BP3547 (GntR family regulatory protein) in Bordetella pertussis

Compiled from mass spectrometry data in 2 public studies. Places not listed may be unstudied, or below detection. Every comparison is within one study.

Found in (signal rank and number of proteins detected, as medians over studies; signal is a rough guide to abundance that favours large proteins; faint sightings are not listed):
* cultured cells  rank 1400 of 2300 (1 study)

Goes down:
* hfq deletion vs wild type, both in iron-replete medium [Bordetella pertussis Tohama I cultured in Steiner-Scholte medium]: quantified only in WT iron-replete (n=4)
* iron-depleted vs iron-replete medium, wild type [Bordetella pertussis Tohama I cultured in Steiner-Scholte medium]: quantified only in WT iron-replete (n=4)